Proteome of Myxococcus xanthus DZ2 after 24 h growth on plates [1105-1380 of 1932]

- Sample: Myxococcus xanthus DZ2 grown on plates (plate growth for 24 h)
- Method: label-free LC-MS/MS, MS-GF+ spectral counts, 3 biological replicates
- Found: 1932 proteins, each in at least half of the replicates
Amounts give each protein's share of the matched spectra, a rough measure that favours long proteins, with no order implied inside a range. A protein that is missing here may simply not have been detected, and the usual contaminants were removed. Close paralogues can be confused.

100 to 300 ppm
Gene or accession	Protein name
AAC44537.1	chemotactic response regulator
AAF18101.1	
AAF81068.1	protein phosphatase 1
AAV40996.1	
acyP	Acylphosphatase
apt	Adenine phosphoribosyltransferase
cheB4	Protein-glutamate methylesterase/protein-glutamine glutaminase 4
coaX	Type III pantothenate kinase
deoD	Purine nucleoside phosphorylase DeoD-type
dxs	1-deoxy-D-xylulose-5-phosphate synthase
gatA	Glutamyl-tRNA(Gln) amidotransferase subunit A
gmk	Guanylate kinase
lipB	Octanoyltransferase
MXAN_5909	Uncharacterized oxidoreductase MXAN_5909
obg	GTPase Obg
rbfA	Ribosome-binding factor A
rpmH	Large ribosomal subunit protein bL34
vegA	Vegetative protein
WP_002637270.1	dynein regulation protein LC7
WP_002640507.1	1,4-dihydroxy-2-naphthoyl-CoA synthase
WP_011550176.1	hypothetical protein
WP_011550198.1	hypothetical protein
WP_011550232.1	hypothetical protein
WP_011550285.1	oxidoreductase
WP_011550380.1	hypothetical protein
WP_011550469.1	DUF1338 domain-containing protein
WP_011550496.1	isoleucine--tRNA ligase
WP_011550522.1	glyoxalase
WP_011550613.1	lactoylglutathione lyase
WP_011550670.1	hypothetical protein
WP_011550686.1	multidrug ABC transporter ATP-binding protein
WP_011550696.1	carboxylate--amine ligase
WP_011550706.1	arsenate reductase
WP_011550806.1	
WP_011550920.1	acyl-CoA dehydrogenase
WP_011550933.1	hypothetical protein
WP_011550998.1	haloacid dehalogenase
WP_011551036.1	short-chain dehydrogenase
WP_011551067.1	hypothetical protein
WP_011551113.1	cysteine synthase
WP_011551131.1	formimidoylglutamate deiminase
WP_011551141.1	hypothetical protein
WP_011551144.1	SAM-dependent methyltransferase
WP_011551168.1	hypothetical protein
WP_011551184.1	hypothetical protein
WP_011551218.1	hypothetical protein
WP_011551229.1	hypothetical protein
WP_011551230.1	acetyl-CoA carboxylase biotin carboxyl carrier protein subunit
WP_011551419.1	hypothetical protein
WP_011551476.1	DNA-binding transcriptional regulator
WP_011551477.1	DNA-binding protein
WP_011551478.1	FHA domain-containing protein
WP_011551483.1	hypothetical protein
WP_011551503.1	glutamine--fructose-6-phosphate aminotransferase
WP_011551519.1	LysR family transcriptional regulator
WP_011551529.1	serine/threonine protein phosphatase
WP_011551543.1	hypothetical protein
WP_011551547.1	peptide deformylase
WP_011551571.1	hypothetical protein
WP_011551593.1	hypothetical protein
WP_011551597.1	acyl dehydratase
WP_011551711.1	aminotransferase class I
WP_011551717.1	hypothetical protein
WP_011551761.1	peptidase S1
WP_011551782.1	sodium-translocating pyrophosphatase
WP_011551875.1	deaminase reductase
WP_011552031.1	DNA polymerase III, subunit gamma and tau, partial
WP_011552055.1	hypothetical protein
WP_011552063.1	hypothetical protein
WP_011552086.1	hypothetical protein
WP_011552122.1	hypothetical protein
WP_011552134.1	transcriptional regulator
WP_011552144.1	hypothetical protein
WP_011552232.1	NADP oxidoreductase
WP_011552243.1	calmodulin
WP_011552333.1	FHA domain-containing protein
WP_011552418.1	hypothetical protein
WP_011552425.1	peptide-methionine (R)-S-oxide reductase
WP_011552434.1	glycosyl transferase family 2
WP_011552492.1	hypothetical protein
WP_011552505.1	ABC transporter
WP_011552517.1	EscN/YscN/HrcN family type III secretion system ATPase
WP_011552535.1	EscV/YscV/HrcV family type III secretion system export apparatus protein
WP_011552572.1	sigma-54-dependent Fis family transcriptional regulator
WP_011552609.1	hypothetical protein
WP_011552630.1	segregation protein B
WP_011552648.1	SAM-dependent methyltransferase
WP_011552674.1	hypothetical protein
WP_011552735.1	hypothetical protein
WP_011552741.1	two-component system response regulator
WP_011552748.1	protein kinase
WP_011552772.1	acetyl-CoA carboxylase subunit beta
WP_011552779.1	crotonase
WP_011552819.1	hypothetical protein
WP_011552827.1	peptidase M28
WP_011552858.1	protease
WP_011552873.1	TatD family hydrolase
WP_011552874.1	phosphodiesterase
WP_011552943.1	antibiotic biosynthesis monooxygenase
WP_011552959.1	ATP-binding protein
WP_011553004.1	hydrolase
WP_011553081.1	hypothetical protein
WP_011553095.1	methylenetetrahydrofolate reductase
WP_011553118.1	23S rRNA (guanosine(2251)-2'-O)-methyltransferase RlmB
WP_011553133.1	hypothetical protein
WP_011553152.1	hypothetical protein
WP_011553154.1	FHA domain-containing protein
WP_011553158.1	FHA domain-containing protein
WP_011553250.1	FHA domain-containing protein
WP_011553371.1	cyclic diguanylate phosphodiesterase
WP_011553383.1	molecular chaperone DnaJ
WP_011553486.1	methyl-accepting chemotaxis protein
WP_011553528.1	[cytidine(C)-cytidine(C)-adenosine (A)]-adding enzyme
WP_011553597.1	hypothetical protein
WP_011553657.1	NADPH-dependent ferric siderophore reductase
WP_011553705.1	hypothetical protein
WP_011553713.1	hypothetical protein
WP_011553733.1	hypothetical protein
WP_011553766.1	hydroxymethylglutaryl-CoA lyase
WP_011553929.1	elongation factor GreAB
WP_011553959.1	poly(3-hydroxyalkanoate) depolymerase
WP_011553973.1	FAD-dependent oxidoreductase
WP_011553981.1	hypothetical protein
WP_011554079.1	DNA-binding response regulator
WP_011554083.1	hypothetical protein
WP_011554160.1	hypothetical protein
WP_011554213.1	ribonuclease R
WP_011554301.1	polyketide synthase
WP_011554308.1	L-prolyl-AMP ligase PltF
WP_011554337.1	NUDIX hydrolase
WP_011554359.1	hypothetical protein
WP_011554370.1	SAM-dependent methyltransferase
WP_011554428.1	NAD(P)H quinone oxidoreductase
WP_011554453.1	fructose 1,6-bisphosphatase
WP_011554463.1	two-component system sensor histidine kinase/response regulator
WP_011554490.1	tail protein
WP_011554538.1	hypothetical protein
WP_011554605.1	dTDP-4-dehydrorhamnose 3,5-epimerase
WP_011554607.1	NAD(P)-dependent oxidoreductase
WP_011554614.1	glycosyl transferase family 2
WP_011554640.1	FHA domain-containing protein
WP_011554643.1	secretion system protein F
WP_011554645.1	hypothetical protein
WP_011554681.1	preprotein translocase subunit SecF
WP_011554706.1	dolichyl-phosphate beta-D-mannosyltransferase
WP_011554751.1	riboflavin biosynthesis protein RibD
WP_011554770.1	carbonic anhydrase
WP_011554782.1	hypothetical protein
WP_011554788.1	type VI secretion protein
WP_011554815.1	acylaldehyde oxidase
WP_011554856.1	divalent ion tolerance protein CutA
WP_011554888.1	peptide chain release factor 1
WP_011554937.1	hypothetical protein
WP_011554946.1	hypothetical protein
WP_011555022.1	hypothetical protein
WP_011555023.1	hypothetical protein
WP_011555030.1	diaminopimelate epimerase
WP_011555063.1	hypothetical protein
WP_011555071.1	peptidase M20
WP_011555072.1	hypothetical protein
WP_011555090.1	serine/threonine protein kinase
WP_011555123.1	Cys-rich repeat-containing protein
WP_011555195.1	hypothetical protein
WP_011555312.1	diguanylate cyclase
WP_011555345.1	hypothetical protein
WP_011555528.1	nicotinamidase
WP_011555548.1	acetyl-CoA carboxylase biotin carboxyl carrier protein subunit
WP_011555562.1	UDP-N-acetylmuramoyl-tripeptide--D-alanyl-D-alanine ligase
WP_011555673.1	MBL fold hydrolase
WP_011555689.1	PEGA domain-containing protein
WP_011555716.1	
WP_011555744.1	hypothetical protein
WP_011555769.1	
WP_011555779.1	SpoVR-like protein
WP_011555843.1	aldose 1-epimerase
WP_011555847.1	short-chain dehydrogenase
WP_011555859.1	histone deacetylase
WP_011555922.1	hypothetical protein
WP_011555941.1	peptide chain release factor 3
WP_011555953.1	type 12 methyltransferase
WP_011555975.1	ATP-dependent Clp protease ATP-binding subunit ClpA
WP_011555976.1	methyl-accepting chemotaxis protein
WP_011555981.1	chemotaxis protein W
WP_011556030.1	iron ABC transporter
WP_011556031.1	cytochrome CBB3
WP_011556052.1	transcriptional regulator
WP_011556126.1	acetyltransferase
WP_011556129.1	hypothetical protein
WP_011556138.1	bacillithiol biosynthesis deacetylase BshB1
WP_011556139.1	N-acetyl-alpha-D-glucosaminyl L-malate synthase BshA
WP_011556284.1	serine protease
WP_011556367.1	peptidase M48
WP_011556383.1	hypothetical protein
WP_011556495.1	HPr kinase/phosphorylase
WP_011556521.1	MarR family transcriptional regulator
WP_011556534.1	enoyl-CoA hydratase
WP_011556583.1	hypothetical protein
WP_011556613.1	cyclic nucleotide-binding protein
WP_011556618.1	chemotaxis protein CheY
WP_011556626.1	hypothetical protein
WP_011556659.1	hybrid sensor histidine kinase/response regulator
WP_011556701.1	hypothetical protein
WP_011556786.1	biopolymer transporter ExbD
WP_011556801.1	dihydroneopterin aldolase
WP_011556882.1	PBS lyase
WP_011556886.1	two-component system response regulator
WP_011556919.1	hypothetical protein
WP_011556940.1	esterase
WP_011556977.1	ornithine cyclodeaminase
WP_011557068.1	hypothetical protein
WP_011557111.1	NUDIX hydrolase
WP_011557173.1	3-beta hydroxysteroid dehydrogenase
WP_011557216.1	hypothetical protein
WP_011557228.1	hypothetical protein
WP_011557236.1	hypothetical protein
WP_011557251.1	hypothetical protein
WP_011557261.1	ketosteroid isomerase
WP_011557399.1	pseudouridine synthase
WP_020477634.1	polynucleotide adenylyltransferase PcnB
WP_020477642.1	hypothetical protein
WP_020477649.1	septum formation inhibitor Maf
WP_020477750.1	teichoic acid biosynthesis protein
WP_020477756.1	alpha/beta hydrolase
WP_020477946.1	amidohydrolase
WP_020478133.1	peptidyl-prolyl cis-trans isomerase
WP_020478185.1	hypothetical protein
WP_020478220.1	hypothetical protein
WP_020478224.1	hypothetical protein
WP_020478270.1	iron ABC transporter substrate-binding protein
WP_020478308.1	shikimate 5-dehydrogenase
WP_020478309.1	3-dehydroquinate synthase
WP_020478423.1	hypothetical protein
WP_020478618.1	serine acetyltransferase
WP_020478658.1	hypothetical protein
WP_020478667.1	MFP transporter
WP_020478701.1	
WP_020478715.1	hypothetical protein
WP_020478751.1	protein kinase
WP_020478777.1	N-acetylmuramoyl-L-alanine amidase
WP_020478789.1	glutamine amidotransferase
WP_020478846.1	hypothetical protein
WP_020478855.1	histidine kinase
WP_020478869.1	serine/threonine protein kinase
WP_020478990.1	thiol-disulfide oxidoreductase
WP_020479170.1	thioredoxin
WP_020479182.1	transcriptional regulator
WP_020480777.1	hypothetical protein
WP_026113758.1	hypothetical protein
WP_026113789.1	pilus assembly protein PilM
WP_026113790.1	hypothetical protein
WP_026113802.1	MBL fold metallo-hydrolase
WP_026113812.1	AMP-binding protein
WP_026113873.1	hypothetical protein
WP_026113925.1	signal peptidase
WP_026113930.1	hypothetical protein
WP_026113938.1	hypothetical protein
WP_026113964.1	hydroxymethylbilane synthase
WP_026114005.1	hypothetical protein
WP_026114022.1	hypothetical protein
WP_026114031.1	ribonucleoside-diphosphate reductase
WP_026114074.1	peptidase
WP_026114219.1	hypothetical protein
WP_026114332.1	deaminase/reductase
WP_026114337.1	GGDEF domain-containing protein
WP_043611594.1	hypothetical protein
WP_043611981.1	hypothetical protein
WP_043611988.1	phosphoglucosamine mutase
WP_043612011.1	nicotinate-nucleotide diphosphorylase (carboxylating)
WP_043612021.1	3-aminobutyryl-CoA ammonia-lyase
WP_043612483.1	hypothetical protein
WP_043612592.1	malto-oligosyltrehalose trehalohydrolase
WP_043612774.1	tetratricopeptide repeat protein
WP_043612873.1	SusC/RagA family TonB-linked outer membrane protein
WP_043612967.1	hypothetical protein
WP_043613087.1	NUDIX hydrolase
WP_044277777.1	chemotaxis response regulator protein-glutamate methylesterase